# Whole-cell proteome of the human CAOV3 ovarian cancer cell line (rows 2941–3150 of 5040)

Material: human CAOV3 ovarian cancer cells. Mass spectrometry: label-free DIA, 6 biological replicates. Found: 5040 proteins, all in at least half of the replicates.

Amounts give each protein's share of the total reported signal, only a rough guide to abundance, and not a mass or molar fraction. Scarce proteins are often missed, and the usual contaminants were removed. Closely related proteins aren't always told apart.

rank,gene_name,protein,share (ppm),seen_in
2941,MVD,Diphosphomevalonate decarboxylase,37,6/6
2942,MRPS27,Small ribosomal subunit protein mS27,37,6/6
2943,FAHD1,"Oxaloacetate tautomerase FAHD1, mitochondrial",37,6/6
2944,PDCL,Phosducin-like protein,37,6/6
2945,CNOT2,CCR4-NOT transcription complex subunit 2,37,6/6
2946,MCTP2,Multiple C2 and transmembrane domain-containing protein 2,37,6/6
2947,DCK,Deoxycytidine kinase,37,6/6
2948,TM9SF1,Transmembrane 9 superfamily member 1,37,6/6
2949,SYDE1,Rho GTPase-activating protein SYDE1,37,6/6
2950,SLC25A12,"Electrogenic aspartate/glutamate antiporter SLC25A12, mitochondrial",37,6/6
2951,COA6,Cytochrome c oxidase assembly factor 6 homolog,37,6/6
2952,FN3K,Fructosamine-3-kinase,37,6/6
2953,DPY19L1,Protein C-mannosyl-transferase DPY19L1,37,6/6
2954,ZNF326,DBIRD complex subunit ZNF326,37,6/6
2955,VPS35L,VPS35 endosomal protein-sorting factor-like,37,6/6
2956,MRM3,"rRNA methyltransferase 3, mitochondrial",37,6/6
2957,DCBLD2,"Discoidin, CUB and LCCL domain-containing protein 2",37,6/6
2958,RBM12B,RNA-binding protein 12B,37,6/6
2959,ELOVL7,Very long chain fatty acid elongase 7,37,6/6
2960,FNTA,Protein farnesyltransferase/geranylgeranyltransferase type-1 subunit alpha,37,6/6
2961,LSM4,U6 snRNA-associated Sm-like protein LSm4,37,6/6
2962,STING1,Stimulator of interferon genes protein,37,6/6
2963,HS1BP3,HCLS1-binding protein 3,37,6/6
2964,NOP9,Nucleolar protein 9,37,6/6
2965,PNKP,Bifunctional polynucleotide phosphatase/kinase,36,6/6
2966,SCAF4,SR-related and CTD-associated factor 4,36,6/6
2967,ISOC2,Isochorismatase domain-containing protein 2,36,6/6
2968,GOLPH3,Golgi phosphoprotein 3,36,6/6
2969,TFB2M,"Dimethyladenosine transferase 2, mitochondrial",36,6/6
2970,MORF4L2,Mortality factor 4-like protein 2,36,6/6
2971,PHIP,PH-interacting protein,36,6/6
2972,FXN,"Frataxin, mitochondrial",36,6/6
2973,RBM26,RNA-binding protein 26,36,6/6
2974,NDUFS4,"NADH dehydrogenase [ubiquinone] iron-sulfur protein 4, mitochondrial",36,6/6
2975,KDELR3,ER lumen protein-retaining receptor 3,36,6/6
2976,HINT3,Adenosine 5'-monophosphoramidase HINT3,36,6/6
2977,DPP7,Dipeptidyl peptidase 2,36,6/6
2978,PRPS1,Ribose-phosphate pyrophosphokinase 1,36,6/6
2979,ATP5PF,"ATP synthase peripheral stalk subunit F6, mitochondrial",36,6/6
2980,RSF1,Remodeling and spacing factor 1,36,6/6
2981,CGN,Cingulin,36,6/6
2982,TXLNG,Gamma-taxilin,36,6/6
2983,STARD10,START domain-containing protein 10,36,6/6
2984,NUP54,Nucleoporin p54,36,6/6
2985,MPI,Mannose-6-phosphate isomerase,36,6/6
2986,TAB1,TGF-beta-activated kinase 1 and MAP3K7-binding protein 1,36,6/6
2987,UTP15,U3 small nucleolar RNA-associated protein 15 homolog,36,6/6
2988,BST2,Bone marrow stromal antigen 2,36,6/6
2989,MISP,Mitotic interactor and substrate of PLK1,36,6/6
2990,LAMTOR5,Ragulator complex protein LAMTOR5,36,6/6
2991,RHOT2,Mitochondrial Rho GTPase 2,36,6/6
2992,FKBP10,Peptidyl-prolyl cis-trans isomerase FKBP10,36,6/6
2993,C4A/C4B,Complement C4-A,36,6/6
2994,CASP8,Caspase-8,36,6/6
2995,AIF1L,Allograft inflammatory factor 1-like,36,6/6
2996,PKLR,Pyruvate kinase PKLR,36,6/6
2997,QKI,KH domain-containing RNA-binding protein QKI,36,6/6
2998,BUD31,Protein BUD31 homolog,36,6/6
2999,SH3GLB2,Endophilin-B2,36,6/6
3000,IDH3G,"Isocitrate dehydrogenase [NAD] subunit gamma, mitochondrial",36,6/6
3001,TCAF1,TRPM8 channel-associated factor 1,36,6/6
3002,MTERF3,"Transcription termination factor 3, mitochondrial",36,5/6
3003,MRRF,"Ribosome-recycling factor, mitochondrial",35,5/6
3004,CYTH3,Cytohesin-3,35,6/6
3005,MRPL4,Large ribosomal subunit protein uL4m,35,6/6
3006,FTSJ1,tRNA (cytidine(32)/guanosine(34)-2'-O)-methyltransferase,35,6/6
3007,SKIC8,Superkiller complex protein 8,35,6/6
3008,HOOK3,Protein Hook homolog 3,35,6/6
3009,MECP2,Methyl-CpG-binding protein 2,35,6/6
3010,STRN,Striatin,35,6/6
3011,P4HA2,Prolyl 4-hydroxylase subunit alpha-2,35,6/6
3012,RPAP3,RNA polymerase II-associated protein 3,35,6/6
3013,CHCHD4,Mitochondrial intermembrane space import and assembly protein 40,35,6/6
3014,RPRD1A,Regulation of nuclear pre-mRNA domain-containing protein 1A,35,6/6
3015,POLR1D,DNA-directed RNA polymerases I and III subunit RPAC2,35,5/6
3016,ZDHHC13,Palmitoyltransferase ZDHHC13,35,6/6
3017,HIF1AN,Hypoxia-inducible factor 1-alpha inhibitor,35,6/6
3018,UBE2T,Ubiquitin-conjugating enzyme E2 T,35,5/6
3019,TNC,Tenascin,35,6/6
3020,MTFP1,Mitochondrial fission process protein 1,35,6/6
3021,CAMK2G,Calcium/calmodulin-dependent protein kinase type II subunit gamma,35,6/6
3022,COASY,Bifunctional coenzyme A synthase,35,6/6
3023,USP8,Ubiquitin carboxyl-terminal hydrolase 8,35,6/6
3024,SMAP2,Stromal membrane-associated protein 2,35,6/6
3025,MIER1,Mesoderm induction early response protein 1,35,6/6
3026,DCTPP1,dCTP pyrophosphatase 1,35,6/6
3027,KANK2,KN motif and ankyrin repeat domain-containing protein 2,35,6/6
3028,DCTN5,Dynactin subunit 5,35,6/6
3029,NAA10,N-alpha-acetyltransferase 10,35,6/6
3030,EPB41L2,Band 4.1-like protein 2,35,6/6
3031,SGCE,Epsilon-sarcoglycan,35,6/6
3032,SCO1,"Protein SCO1 homolog, mitochondrial",35,6/6
3033,AAMP,Angio-associated migratory cell protein,35,6/6
3034,NT5DC1,5'-nucleotidase domain-containing protein 1,35,6/6
3035,NUP43,Nucleoporin Nup43,35,6/6
3036,DUSP23,Dual specificity protein phosphatase 23,35,6/6
3037,HMGN5,High mobility group nucleosome-binding domain-containing protein 5,35,6/6
3038,SRA1,Steroid receptor RNA activator 1,35,6/6
3039,THOC5,THO complex subunit 5,35,6/6
3040,TTC9C,Tetratricopeptide repeat protein 9C,35,6/6
3041,PDLIM5,PDZ and LIM domain protein 5,35,6/6
3042,YLPM1,YLP motif-containing protein 1,35,6/6
3043,KCT2,Keratinocyte-associated transmembrane protein 2,35,6/6
3044,PEA15,Astrocytic phosphoprotein PEA-15,35,6/6
3045,KIF4A,Chromosome-associated kinesin KIF4A,35,6/6
3046,SNCG,Gamma-synuclein,35,6/6
3047,ELMO3,Engulfment and cell motility protein 3,35,6/6
3048,NADK2,"NAD kinase 2, mitochondrial",35,6/6
3049,IMPDH1,Inosine-5'-monophosphate dehydrogenase 1,35,6/6
3050,CMTM6,CKLF-like MARVEL transmembrane domain-containing protein 6,35,6/6
3051,TUBB3,Tubulin beta-3 chain,35,6/6
3052,ARHGEF17,Rho guanine nucleotide exchange factor 17,35,6/6
3053,MEMO1,Protein MEMO1,35,6/6
3054,BIRC6,Dual E2 ubiquitin-conjugating enzyme/E3 ubiquitin-protein ligase BIRC6,35,6/6
3055,ASRGL1,Isoaspartyl peptidase/L-asparaginase,35,6/6
3056,EIF2B2,Translation initiation factor eIF2B subunit beta,34,6/6
3057,TGFB1,Transforming growth factor beta-1 proprotein,34,5/6
3058,SSU72,RNA polymerase II subunit A C-terminal domain phosphatase SSU72,34,6/6
3059,DDRGK1,DDRGK domain-containing protein 1,34,6/6
3060,SACS,Sacsin,34,6/6
3061,BUD23,18S rRNA (guanine-N(7))-methyltransferase,34,6/6
3062,UNC119B,Protein unc-119 homolog B,34,5/6
3063,CHMP2B,Charged multivesicular body protein 2b,34,5/6
3064,GCAT,"2-amino-3-ketobutyrate coenzyme A ligase, mitochondrial",34,6/6
3065,GBP5,Guanylate-binding protein 5,34,6/6
3066,SCAMP2,Secretory carrier-associated membrane protein 2,34,6/6
3067,RAB3B,Ras-related protein Rab-3B,34,6/6
3068,TOM1,Target of Myb1 membrane trafficking protein,34,6/6
3069,ARFIP2,Arfaptin-2,34,6/6
3070,STX10,Syntaxin-10,34,6/6
3071,GRIPAP1,GRIP1-associated protein 1,34,6/6
3072,PHYH,"Phytanoyl-CoA dioxygenase, peroxisomal",34,6/6
3073,OVCA2,Esterase OVCA2,34,6/6
3074,DCPS,m7GpppX diphosphatase,34,6/6
3075,DARS2,"Aspartate--tRNA ligase, mitochondrial",34,6/6
3076,NIFK,MKI67 FHA domain-interacting nucleolar phosphoprotein,34,6/6
3077,PTPRA,Receptor-type tyrosine-protein phosphatase alpha,34,6/6
3078,BCAR3,Breast cancer anti-estrogen resistance protein 3,34,6/6
3079,APOOL,MICOS complex subunit MIC27,34,6/6
3080,OXA1L,Mitochondrial inner membrane protein OXA1L,34,6/6
3081,TMEM214,Transmembrane protein 214,34,6/6
3082,DNTTIP2,Deoxynucleotidyltransferase terminal-interacting protein 2,34,6/6
3083,CHM,Rab proteins geranylgeranyltransferase component A 1,34,6/6
3084,ABLIM1,Actin-binding LIM protein 1,34,6/6
3085,NUDCD3,NudC domain-containing protein 3,34,6/6
3086,DOCK4,Dedicator of cytokinesis protein 4,34,6/6
3087,CAND2,Cullin-associated NEDD8-dissociated protein 2,34,6/6
3088,GLUL,Glutamine synthetase,34,6/6
3089,CLPTM1,Putative lipid scramblase CLPTM1,34,6/6
3090,UXS1,UDP-glucuronic acid decarboxylase 1,34,6/6
3091,STK3,Serine/threonine-protein kinase 3,33,5/6
3092,NUDT19,Acyl-coenzyme A diphosphatase NUDT19,33,6/6
3093,STAU2,Double-stranded RNA-binding protein Staufen homolog 2,33,6/6
3094,ARMCX1,Armadillo repeat-containing X-linked protein 1,33,6/6
3095,PTGES2,Prostaglandin E synthase 2,33,6/6
3096,MINDY3,Ubiquitin carboxyl-terminal hydrolase MINDY-3,33,6/6
3097,UTP20,Small subunit processome component 20 homolog,33,6/6
3098,RNF181,E3 ubiquitin-protein ligase RNF181,33,6/6
3099,RPF2,Ribosome production factor 2 homolog,33,6/6
3100,MICALL1,MICAL-like protein 1,33,6/6
3101,WDR55,WD repeat-containing protein 55,33,5/6
3102,OXSR1,Serine/threonine-protein kinase OSR1,33,6/6
3103,MCAT,"Malonyl-CoA-acyl carrier protein transacylase, mitochondrial",33,6/6
3104,BDH2,Dehydrogenase/reductase SDR family member 6,33,6/6
3105,PROCR,Endothelial protein C receptor,33,6/6
3106,PRC1,Protein regulator of cytokinesis 1,33,6/6
3107,MRPS16,Small ribosomal subunit protein bS16m,33,6/6
3108,SNX6,Sorting nexin-6,33,6/6
3109,NDRG1,Protein NDRG1,33,6/6
3110,ARHGAP17,Rho GTPase-activating protein 17,33,6/6
3111,ACSS3,"Acyl-CoA synthetase short-chain family member 3, mitochondrial",33,6/6
3112,ERLIN1,Erlin-1,33,6/6
3113,UPF3B,Regulator of nonsense transcripts 3B,33,6/6
3114,TOM1L1,TOM1-like protein 1,33,6/6
3115,FAM98A,Protein FAM98A,33,6/6
3116,PUS7,Pseudouridylate synthase 7 homolog,33,6/6
3117,NOL11,Nucleolar protein 11,33,6/6
3118,INA,Alpha-internexin,33,6/6
3119,VCPIP1,Deubiquitinating protein VCPIP1,33,6/6
3120,SBNO1,Protein strawberry notch homolog 1,33,5/6
3121,SLC25A20,Mitochondrial carnitine/acylcarnitine carrier protein,33,6/6
3122,MRPS26,Small ribosomal subunit protein mS26,33,5/6
3123,HBS1L,HBS1-like protein,33,6/6
3124,MTX3,Metaxin-3,33,6/6
3125,LAD1,Ladinin-1,33,6/6
3126,UPF2,Regulator of nonsense transcripts 2,33,6/6
3127,ABI2,Abl interactor 2,32,6/6
3128,ECT2,Protein ECT2,32,6/6
3129,DDX20,Probable ATP-dependent RNA helicase DDX20,32,6/6
3130,SLC29A1,Equilibrative nucleoside transporter 1,32,6/6
3131,TEX10,Testis-expressed protein 10,32,6/6
3132,EXOSC8,Exosome complex component RRP43,32,6/6
3133,AUP1,Lipid droplet-regulating VLDL assembly factor AUP1,32,6/6
3134,ECE1,Endothelin-converting enzyme 1,32,6/6
3135,DR1,Protein Dr1,32,6/6
3136,SAMHD1,Deoxynucleoside triphosphate triphosphohydrolase SAMHD1,32,6/6
3137,POLR1B,DNA-directed RNA polymerase I subunit RPA2,32,6/6
3138,BRIX1,Ribosome biogenesis protein BRX1 homolog,32,6/6
3139,CIAO2A,Cytosolic iron-sulfur assembly component 2A,32,6/6
3140,BICC1,Protein bicaudal C homolog 1,32,5/6
3141,GDAP1,Ganglioside-induced differentiation-associated protein 1,32,5/6
3142,SKIC2,Superkiller complex protein 2,32,6/6
3143,MALT1,Mucosa-associated lymphoid tissue lymphoma translocation protein 1,32,5/6
3144,RBP1,Retinol-binding protein 1,32,6/6
3145,RP2,Protein XRP2,32,6/6
3146,COG2,Conserved oligomeric Golgi complex subunit 2,32,6/6
3147,APIP,Methylthioribulose-1-phosphate dehydratase,32,6/6
3148,TRIM56,E3 ubiquitin-protein ligase TRIM56,32,6/6
3149,ELMOD2,ELMO domain-containing protein 2,32,6/6
3150,LRWD1,Leucine-rich repeat and WD repeat-containing protein 1,32,6/6